== Equus caballus ACOT11 – acyl-CoA thioesterase 11 ==

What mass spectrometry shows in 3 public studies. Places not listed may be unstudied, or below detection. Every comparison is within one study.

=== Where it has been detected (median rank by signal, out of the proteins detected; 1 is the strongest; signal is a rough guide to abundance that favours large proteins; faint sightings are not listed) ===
left atrium	#890 of 3100 (3 studies, 880 to 1200)
right ventricle	#1100 of 4600 (1 study)
left ventricle	#1000 of 3600 (2 studies, 990 to 1000)
right atrium	#1500 of 3900 (2 studies)